Small EV pellets from foetal bovine serum heat-inactivated after EV depletion compared with unheated serum [1-186 of 372]

Heat inactivation of foetal bovine serum (FBS) destroys complement activity, and ultracentrifugation removes the serum's own bovine extracellular vesicles before use in EV studies. This comparison examines small EV pellets isolated from FBS that was heated after EV depletion, against FBS that was depleted but never heated. Any bovine proteins that co-pellet can be mistaken for cargo of vesicles from cultured cells.

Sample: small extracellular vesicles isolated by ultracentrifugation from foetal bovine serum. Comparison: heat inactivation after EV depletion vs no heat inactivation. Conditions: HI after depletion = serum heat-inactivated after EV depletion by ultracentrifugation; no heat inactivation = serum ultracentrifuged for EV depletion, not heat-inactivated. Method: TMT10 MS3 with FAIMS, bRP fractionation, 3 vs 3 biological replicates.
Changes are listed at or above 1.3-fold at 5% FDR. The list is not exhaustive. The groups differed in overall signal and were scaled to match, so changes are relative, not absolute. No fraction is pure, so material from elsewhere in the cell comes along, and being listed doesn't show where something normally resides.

Of 799 proteins tested, 188 were higher and 184 lower in “HI after depletion” than in “no heat inactivation”.

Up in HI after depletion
symbol	description	fold	q
NMT1	Glycylpeptide N-tetradecanoyltransferase 1	6.4×	0.004
AKR1A1	Aldo-keto reductase family 1 member A1	5.6×	0.004
B4GAT1	Beta-1,4-glucuronyltransferase 1	5.5×	0.004
ATIC	Bifunctional purine biosynthesis protein ATIC	5.5×	0.004
CPN1	Carboxypeptidase N catalytic chain	5.4×	0.004
AKR1B1	Aldo-keto reductase family 1 member B1	5.3×	0.004
UBA1	Ubiquitin-like modifier-activating enzyme 1	5.3×	0.004
OGN	Mimecan	5.1×	0.006
LZTFL1	Leucine zipper transcription factor-like protein 1	5.1×	0.005
XPNPEP1	Xaa-Pro aminopeptidase 1	4.9×	0.004
GSTP1	Glutathione S-transferase P	4.9×	0.004
PFN1	Profilin-1	4.8×	0.005
ENO3	Beta-enolase	4.6×	0.004
PTGR2	Prostaglandin reductase 2	4.4×	0.005
BLVRB	Flavin reductase (NADPH)	4.4×	0.004
ACO1	Cytoplasmic aconitate hydratase	4.3×	0.004
GSTA2	Glutathione S-transferase A2	4.1×	0.005
ENOPH1	Enolase-phosphatase E1	4.1×	0.01
CALR	Calreticulin	4.1×	0.005
PLS1	Plastin-1	4×	0.008
RBP1	Retinol-binding protein 1	4×	0.005
PGK1	Phosphoglycerate kinase 1	4×	0.004
PDIA3	Protein disulfide-isomerase A3	4×	0.004
P4HA1	Prolyl 4-hydroxylase subunit alpha-1	4×	0.004
P52898	Dihydrodiol dehydrogenase 3	3.9×	0.004
DHFR	Dihydrofolate reductase	3.8×	0.004
COMT	Catechol O-methyltransferase	3.8×	0.004
XYLT2	Xylosyltransferase 2	3.8×	0.004
GUK1	Guanylate kinase	3.8×	0.005
GSTM1	Glutathione S-transferase Mu 1	3.8×	0.006
CTSL	Procathepsin L	3.8×	0.006
SULT1B1	Sulfotransferase 1B1	3.8×	0.004
CRABP2	Cellular retinoic acid-binding protein 2	3.7×	0.005
P05980	Prostaglandin F synthase 1	3.6×	0.01
ASNS	Asparagine synthetase [glutamine-hydrolyzing]	3.6×	0.004
LUM	Lumican	3.6×	0.02
CRABP1	Cellular retinoic acid-binding protein 1	3.5×	0.006
SNX1	Sorting nexin-1	3.5×	0.004
GDI2	Rab GDP dissociation inhibitor beta	3.3×	0.004
EXT1	Exostosin-1	3.3×	0.004
APEX1	DNA repair nuclease/redox regulator APEX1	3.3×	0.009
THOP1	Thimet oligopeptidase	3.3×	0.006
ENO1	Alpha-enolase	3.2×	0.004
OSTF1	Osteoclast-stimulating factor 1	3.2×	0.02
HEXA	Beta-hexosaminidase subunit alpha	3.2×	0.005
FNTA	Protein farnesyltransferase/geranylgeranyltransferase type-1 subunit alpha	3.1×	0.006
TPT1	Translationally-controlled tumor protein	3.1×	0.01
GSTA4	Glutathione S-transferase A4	3.1×	0.02
MAPRE2	Microtubule-associated protein RP/EB family member 2	3.1×	0.008
HARS1	Histidine--tRNA ligase, cytoplasmic	3.1×	0.008
HSPA13	Heat shock 70 kDa protein 13	3×	0.008
PPIC	Peptidyl-prolyl cis-trans isomerase C	3×	0.01
GDI1	Rab GDP dissociation inhibitor alpha	3×	0.008
FERMT3	Fermitin family homolog 3	3×	0.006
CAP1	Adenylyl cyclase-associated protein 1	3×	0.004
GAMT	Guanidinoacetate N-methyltransferase	3×	0.009
FKBP4	Peptidyl-prolyl cis-trans isomerase FKBP4	3×	0.01
PDXDC1	Pyridoxal-dependent decarboxylase domain-containing protein 1	2.9×	0.006
SEC14L2	SEC14-like protein 2	2.9×	0.01
HEBP1	Heme-binding protein 1	2.9×	0.005
HSPA1A	Heat shock 70 kDa protein 1A	2.9×	0.006
SND1	Staphylococcal nuclease domain-containing protein 1	2.9×	0.004
PPID	Peptidyl-prolyl cis-trans isomerase D	2.9×	0.01
LYPLA1	Acyl-protein thioesterase 1	2.9×	0.007
STAT5A	Signal transducer and activator of transcription 5A	2.9×	0.005
GLYCTK	Glycerate kinase	2.9×	0.02
CNDP2	Cytosolic non-specific dipeptidase	2.8×	0.004
GPX3	Glutathione peroxidase 3	2.8×	0.004
SNX5	Sorting nexin-5	2.8×	0.005
PPIA	Peptidyl-prolyl cis-trans isomerase A	2.8×	0.01
CKB	Creatine kinase B-type	2.8×	0.01
HSPA8	Heat shock cognate 71 kDa protein	2.8×	0.006
CORO1A	Coronin-1A	2.8×	0.006
GSTA1	Glutathione S-transferase A1	2.8×	0.005
NHLRC2	NHL repeat-containing protein 2	2.8×	0.006
CDK2	Cyclin-dependent kinase 2	2.7×	0.006
ARHGDIA	Rho GDP-dissociation inhibitor 1	2.7×	0.04
CLIC1	Chloride intracellular channel protein 1	2.7×	0.006
APOE	Apolipoprotein E	2.7×	0.01
VIL1	Villin-1	2.7×	0.005
CD14	Monocyte differentiation antigen CD14	2.7×	0.02
B4GALT1	Beta-1,4-galactosyltransferase 1	2.6×	0.01
TBCC	Tubulin-specific chaperone C	2.6×	0.009
RABGGTA	Geranylgeranyl transferase type-2 subunit alpha	2.6×	0.006
NMRAL1	NmrA-like family domain-containing protein 1	2.6×	0.005
HSP90AB1	Heat shock protein HSP 90-beta	2.6×	0.008
TPI1	Triosephosphate isomerase	2.6×	0.03
PGAM1	Phosphoglycerate mutase 1	2.6×	0.04
AK1	Adenylate kinase isoenzyme 1	2.6×	0.03
GPX1	Glutathione peroxidase 1	2.5×	0.01
PGM1	Phosphoglucomutase-1	2.5×	0.006
EIF2S1	Eukaryotic translation initiation factor 2 subunit 1	2.5×	0.02
SULT1E1	Sulfotransferase 1E1	2.5×	0.02

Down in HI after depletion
gene_name	protein	fold	q
FTL	Ferritin light chain	19×	0.02
S100A9	Protein S100-A9	16×	0.01
S100A8	Protein S100-A8	13×	0.006
FTH1	Ferritin heavy chain	11×	0.02
S100A12	Protein S100-A12	11×	0.005
HP	Haptoglobin	8.2×	0.02
CAT	Catalase	7.9×	0.01
SRSF1	Serine/arginine-rich splicing factor 1	7×	0.02
PIGR	Polymeric immunoglobulin receptor	6.8×	0.02
FN1	Fibronectin	5.8×	0.004
GLUL	Glutamine synthetase	5.8×	0.008
ANXA5	Annexin A5	5.7×	0.02
LGALS3BP	Galectin-3-binding protein	5.5×	0.02
MYL6	Myosin light polypeptide 6	5.3×	0.007
CD44	CD44 antigen	4.8×	0.006
EIF3C	Eukaryotic translation initiation factor 3 subunit C	4.7×	0.04
SLC44A2	Choline transporter-like protein 2	4.7×	0.02
C1QA	Complement C1q subcomponent subunit A	4.6×	0.02
EIF3H	Eukaryotic translation initiation factor 3 subunit H	4.5×	0.01
ANXA7	Annexin A7	4.4×	0.04
SERPINA3-6	Serpin A3-6	4.3×	0.04
DPT	Dermatopontin	4.3×	0.005
C1QB	Complement C1q subcomponent subunit B	4.3×	0.02
PSMB1	Proteasome subunit beta type-1	4.2×	0.04
RPL13	Large ribosomal subunit protein eL13	4.2×	0.03
SLC1A5	Neutral amino acid transporter B(0)	4.2×	0.03
ORM1	Alpha-1-acid glycoprotein	4.2×	0.02
PSMB5	Proteasome subunit beta type-5	4.2×	0.03
ITGA5	Integrin alpha-5	4.1×	0.02
RPS11	Small ribosomal subunit protein uS17	4.1×	0.02
H2AC20	Histone H2A type 2-C	4.1×	0.006
PSMA2	Proteasome subunit alpha type-2	4.1×	0.04
VCP	Transitional endoplasmic reticulum ATPase	4.1×	0.009
ITGB1	Integrin beta-1	4×	0.009
GPM6A	Neuronal membrane glycoprotein M6-a	4×	0.02
P62803	Histone H4	4×	0.01
PSMA7	Proteasome subunit alpha type-7	4×	0.04
TGM2	Protein-glutamine gamma-glutamyltransferase 2	4×	0.01
FBN1	Fibrillin-1	3.9×	0.004
PSMA6	Proteasome subunit alpha type-6	3.9×	0.03
PLA2G7	Platelet-activating factor acetylhydrolase	3.8×	0.01
PSMB3	Proteasome subunit beta type-3	3.8×	0.04
PSMB4	Proteasome subunit beta type-4	3.7×	0.009
PSMA5	Proteasome subunit alpha type-5	3.7×	0.04
SERPINA3-4	Serpin A3-4	3.7×	0.02
TGFB1	Transforming growth factor beta-1 proprotein	3.6×	0.02
SELP	P-selectin	3.6×	0.009
RCN3	Reticulocalbin-3	3.5×	0.007
DMP1	Dentin matrix acidic phosphoprotein 1	3.5×	0.04
APOA2	Apolipoprotein A-II	3.4×	0.02
ANXA2	Annexin A2	3.4×	0.01
AHSG	Alpha-2-HS-glycoprotein	3.4×	0.03
PSAP	Prosaposin	3.4×	0.01
APOC3	Apolipoprotein C-III	3.4×	0.006
RUVBL2	RuvB-like 2	3.4×	0.05
SOD1	Superoxide dismutase [Cu-Zn]	3.4×	0.02
ANXA4	Annexin A4	3.3×	0.03
WDR91	WD repeat-containing protein 91	3.3×	0.04
ADIPOQ	Adiponectin	3.3×	0.02
P04815	Spleen trypsin inhibitor I	3.3×	0.005
SERPINA3-8	Serpin A3-8	3.3×	0.04
IGFBP2	Insulin-like growth factor-binding protein 2	3.2×	0.004
SERPINA3-7	Serpin A3-7	3.2×	0.04
CLTB	Clathrin light chain B	3.2×	0.01
SELENOP	Selenoprotein P	3.2×	0.008
VWF	von Willebrand factor	3.2×	0.004
DDT	D-dopachrome decarboxylase	3.2×	0.02
CD81	CD81 antigen	3.1×	0.05
AP3M1	AP-3 complex subunit mu-1	3.1×	0.05
Q2KIU3	Protein HP-25 homolog 2	3.1×	0.03
COL1A1	Collagen alpha-1(I) chain	3.1×	0.005
MARCKS	Myristoylated alanine-rich C-kinase substrate	3.1×	0.02
SERPINB1	Leukocyte elastase inhibitor	3.1×	0.006
DBI	Acyl-CoA-binding protein	3.1×	0.03
NPC2	NPC intracellular cholesterol transporter 2	3.1×	0.03
CL43	Collectin-43	3.1×	0.03
HRG	Histidine-rich glycoprotein	3.1×	0.01
TGFBI	Transforming growth factor-beta-induced protein ig-h3	3×	0.004
Q2KIT0	Protein HP-20 homolog	3×	0.04
VCAN	Versican core protein	3×	0.01
FSTL1	Follistatin-related protein 1	3×	0.006
CDH13	Cadherin-13	3×	0.02
CLEC3B	Tetranectin	3×	0.02
IGFBP3	Insulin-like growth factor-binding protein 3	3×	0.01
A2M	Alpha-2-macroglobulin	3×	0.04
MYH10	Myosin-10	3×	0.02
SERPINA3-1	Serpin A3-1	3×	0.03
GOLM2	Protein GOLM2	3×	0.007
Q2KIX7	Protein HP-25 homolog 1	3×	0.04
APCS	Serum amyloid P-component	2.9×	0.005
ALCAM	CD166 antigen	2.9×	0.01
SPP2	Secreted phosphoprotein 24	2.9×	0.04
IGFBP6	Insulin-like growth factor-binding protein 6	2.9×	0.005

Cytoplasmic enzymes such as glycolytic PGK1 and beta-enolase, several glutathione S-transferases and aldo-keto reductases are higher in pellets from serum heated after depletion. The calprotectin-related S100A8, S100A9 and S100A12, both ferritin chains, haptoglobin and fibronectin are lower. Heating after depletion may produce aggregates that pellet alongside vesicles, so part of the difference reflects co-isolated material rather than vesicle cargo.